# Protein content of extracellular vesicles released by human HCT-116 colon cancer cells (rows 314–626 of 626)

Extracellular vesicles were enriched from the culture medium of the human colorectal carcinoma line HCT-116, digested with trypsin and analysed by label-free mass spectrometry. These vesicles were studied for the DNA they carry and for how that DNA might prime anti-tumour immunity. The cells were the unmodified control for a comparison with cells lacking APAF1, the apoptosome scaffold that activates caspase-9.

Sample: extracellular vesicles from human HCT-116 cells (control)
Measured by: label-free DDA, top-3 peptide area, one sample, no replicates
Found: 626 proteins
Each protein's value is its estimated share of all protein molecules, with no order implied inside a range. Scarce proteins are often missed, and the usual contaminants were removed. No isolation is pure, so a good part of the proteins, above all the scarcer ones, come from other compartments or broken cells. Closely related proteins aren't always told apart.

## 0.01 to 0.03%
gene_name	known_location
ACE	
ACTN1	cytoplasm and cytoskeleton
ACTN4	nucleus and cytoplasm
ACTR2	cytoplasm and cytoskeleton
ACTR3	cytoplasm and cytoskeleton
AGL	cytoplasm
ALDH1A1	cytoplasm and cytosol
ALDH7A1	
ANGPTL3	secreted and cell projection
ANXA3	
ANXA4	zymogen granule membrane
ANXA7	
AREG	membrane
ARHGDIA	
ASL	
ATP1B3	apical cell membrane and basolateral cell membrane
ATP2B4	cell membrane and cell projection
ATP6V1A	cytoplasm and cytosol
B2M	secreted and cell surface
BGN	secreted and extracellular space
BROX	nucleus
BZW1	
CAND1	cytoplasm and nucleus
CAPN1	
CAPNS1	
CAPZA1	cytoplasm and cytoskeleton
CAPZB	
CHMP2A	late endosome membrane and nucleus
CHMP4B	cytoplasm and cytosol
CILP2	secreted and extracellular space
CKM	cytoplasm
CLIC4	cytoplasm and cytoskeleton
CLSTN1	postsynaptic cell membrane and endoplasmic reticulum
CNP	membrane and melanosome
COL12A1	
COMT	
CORO1B	cytoplasm and cytoskeleton
CORO1C	cell membrane and cell projection
CPNE8	
CSAD	
CSNK2A1	
CTNNA1	
CTNNA2	cell membrane and cytoplasm
CTNND1	
CYFIP1	cytoplasm and perinuclear region
DARS1	cytoplasm and cytosol
DDX39B	
DIP2B	cell projection and dendrite
DIPK2B	secreted
DKFZp686J1372	
DKK1	secreted
DNAJA2	membrane
DPP3	cytoplasm and cytosol
DPYSL2	cytoplasm and cytosol
DSG2	cell membrane and cell junction
DYNLL1	cytoplasm and cytoskeleton
EEF1B2	
EEF1D	
EHD4	
EIF3I	cytoplasm
ENO2	
ERP44	endoplasmic reticulum
ESD	cytoplasm and cytoplasmic vesicle
F8	secreted and extracellular space
FAM20C	Golgi and secreted
FAT1	cell membrane and nucleus
FERMT3	cell projection and podosome
FH	mitochondrion and cytoplasm
FKBP4	cytoplasm and cytosol
G6PD	
GALM	
GALNT7	Golgi
GANAB	endoplasmic reticulum and Golgi
GART	
GFPT1	
GLG1	Golgi and cytoplasm
GLO1	
GLOD4	mitochondrion
GNA11	cell membrane and cytoplasm
GNB2L1	
GRB2	nucleus and cytoplasm
GSTZ1	
HGD	
HLA-A	cell membrane and endoplasmic reticulum
HLA-C	cell membrane and endoplasmic reticulum
HMGCS1	cytoplasm
HNRNPA2B1	
HNRNPU	nucleus and chromosome
HSPA4	
HSPD1	mitochondrion
IDH1	cytoplasm and cytosol
IGSF8	cell membrane
ITGA6	
ITGB4	cell membrane and cell junction
JUP	cell junction and adherens junction
KIF23	
KPNB1	cytoplasm and nucleus
LAMC1	secreted and extracellular space
LIN7C	cell membrane and basolateral cell membrane
LPL	cell membrane and secreted
LSR	
MAPK1	cytoplasm and cytoskeleton
MAPRE1	cytoplasm and cytoskeleton
MARCKS	
MDH1	
ME1	cytoplasm
MFAP4	secreted and extracellular space
MGAT2	Golgi
MTAP	cytoplasm and nucleus
MTPN	cytoplasm and nucleus
MVB12A	cytoplasm and nucleus
MYO1B	
NANS	
NAP1L1	
NAT2	cytoplasm
NHERF1	cytoplasm and apical cell membrane
NIBAN2	cytoplasm and cytosol
NPEPPS	
NRAS	cell membrane and Golgi
NRP2	membrane and secreted
NUTF2	
OLA1	cytoplasm and nucleus
OTUB1	
P4HA1	endoplasmic reticulum
PABPC1	
PABPC4	
PAFAH1B2	cytoplasm
PAICS	
PARK7	
PARVB	
PDLIM5	postsynaptic density and presynapse
PEPD	
PFAS	cytoplasm
PFKM	cytoplasm
PLAUR	cell membrane and cell projection
PLEKHB2	recycling endosome membrane
PLOD1	rough endoplasmic reticulum membrane
PLXDC2	membrane
PLXNB2	cell membrane
POSTN	Golgi and secreted
PRKAR2A	cytoplasm and cell membrane
PROM1	apical cell membrane and cell projection
PRPS1	
PSMA1	
PSMA4	
PSMA6	
PSMA7	cytoplasm and nucleus
PSMC1	cytoplasm and nucleus
PSMC2	cytoplasm
PSMC3	
PSMC4	cytoplasm and nucleus
PSMC5	cytoplasm and nucleus
PSMC6	cytoplasm and nucleus
PSMD1	
PSMD11	nucleus and cytoplasm
PSMD12	
PSMD13	
PSMD2	
PSMD6	
PSMD7	
PTPN11	cytoplasm and nucleus
PXDN	secreted and extracellular space
RAB5B	cell membrane and early endosome membrane
RAB6A	Golgi and cytoplasmic vesicle
RACGAP1	nucleus and cytoplasm
RALB	cell membrane and midbody
RANBP1	
RAP2B	recycling endosome membrane
RAP2C	cytoplasm and recycling endosome membrane
RELN	
RPL10	
RPL10A	cytoplasm
RPL11	nucleus and nucleolus
RPL12	cytoplasm
RPL13a	
RPL17	
RPL23	cytoplasm
RPL30	
RPL9	
RPLP0	
RPS11	
RPS14	cytoplasm and nucleus
RPS15A	
RPS18	cytoplasm
RPS20	cytoplasm
RPS26	cytoplasm and cytosol
RPS3	cytoplasm and nucleus
RPS5	
RRAS2	
RRM1	cytoplasm
RUVBL1	nucleus and nucleoplasm
RUVBL2	nucleus and nucleoplasm
S100A16	nucleus and nucleolus
SDC4	membrane and secreted
SEPT11	
SEPT2	
SEPT7	
SHMT1	cytoplasm
SLC44A1	cell membrane and mitochondrion
ST13	
ST14	membrane
STIP1	cytoplasm and nucleus
STOM	cell membrane and cytoplasm
SYT1	
TARS1	cytoplasm
TIE1	cell membrane
TKT	
TNC	
TOLLIP	cytoplasm and endosome
TOM1L1	
TPM3	
TPT1	cytoplasm
TSPAN9	membrane
TTYH3	cell membrane
UBE2D2	
UBE2N	
UROC1	
VAMP3	early endosome membrane and recycling endosome membrane
VASP	cytoplasm and cytoskeleton
VAT1	cytoplasm and mitochondrion
VPS37B	late endosome membrane
VPS4A	late endosome membrane and midbody
VPS4B	late endosome membrane
VTA1	
VWA1	secreted and extracellular space
WARS	
XPNPEP1	
XYLB	

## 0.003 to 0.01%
gene	known_location
ACP1	
ACSL4	mitochondrion and peroxisome
ADAM9	cell membrane and secreted
ADAMTSL2	secreted
ADSL	
AKR7A2	
ALDH16A1	
ALDH8A1	cytoplasm
AOX1	cytoplasm
AP2A2	
ARPC2	cytoplasm and cytoskeleton
ARPC3	cytoplasm and cytoskeleton
ASNS	
BAIAP2	
CAD	
CBR1	
CD2AP	cytoplasm and cytoskeleton
CHMP1A	
CPOX	mitochondrion
CSPG4	cell membrane and apical cell membrane
CTNNB1	
DDX3X	
DNM1L	cytoplasm and cytosol
DNM2	cytoplasm and cytoskeleton
DPYD	cytoplasm
EPB41	
EPRS1	cytoplasm and cytosol
FAT4	membrane
FUCA1	lysosome
GALNT2	Golgi and secreted
GALT	
GARS1	cytoplasm and cell projection
GNE	cytoplasm and cytosol
GSPT1	
HMCN1	secreted and extracellular space
HNRNPD	
HNRNPF	nucleus and nucleoplasm
HNRNPH1	
HP1BP3	
HPD	cytoplasm and endoplasmic reticulum
HTRA1	cell membrane and secreted
IPO5	cytoplasm and nucleus
ITGB5	
LAMP2	lysosome and endosome membrane
MEMO1	
MEP1A	membrane
NBEAL2	endoplasmic reticulum
PA2G4	cytoplasm and nucleus
PAFAH1B3	
PAH	
PARP4	cytoplasm and nucleus
PCMT1	cytoplasm and cytosol
PDIA6	endoplasmic reticulum and cell membrane
PLCG2	
PLS3	
PLXNA1	cell membrane
PPP2CB	cytoplasm and nucleus
PRDX5	mitochondrion and cytoplasm
PREP	cytoplasm
PSMA2	cytoplasm and nucleus
PSMA5	cytoplasm and nucleus
PSMB1	cytoplasm and nucleus
PSMB5	
PSMB6	cytoplasm and nucleus
PTPRF	membrane
PTPRS	
RNPEP	
S100A14	cytoplasm
SARS1	cytoplasm and nucleus
SEC31A	cytoplasm and cytoplasmic vesicle
SEMA3G	secreted
SNX3	early endosome and cytoplasmic vesicle
SPTBN5	cytoplasm and cytoskeleton
SYNCRIP	
TES	cytoplasm and cell junction
UBA6	
UBR4	cytoplasm and cytoskeleton
USP5	cytoplasm and stress granule
VPS35	cytoplasm and membrane
VPS37C	
YBX1	cytoplasm and nucleus

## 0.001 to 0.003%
APRT
LAMA5
STAT1

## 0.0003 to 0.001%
CSRP1